**Arabidopsis thaliana JMJ21, Lysine-specific demethylase JMJ21 [Q9M9E8]**

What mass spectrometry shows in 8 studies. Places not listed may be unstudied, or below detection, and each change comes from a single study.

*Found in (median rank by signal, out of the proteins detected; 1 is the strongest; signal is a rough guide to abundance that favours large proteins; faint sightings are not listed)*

root [rank 2600 of 7600 (3 studies, 2200 to 3000)]
seedling [rank 3700 of 6100 (3 studies, 2800 to 4100)]
seed [rank 4400 of 7800 (1 study)]

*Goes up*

nitrogen starvation vs control with nitrogen [Arabidopsis thaliana Col-0 plants]: 2x (n=4)
carbon starvation vs control with carbon, in atg5 knockout [Arabidopsis thaliana plants]: quantified only in atg5 carbon starvation (n=4)
nitrogen starvation vs control with nitrogen, in atg7 knockout [Arabidopsis thaliana plants]: 1.7x (n=4)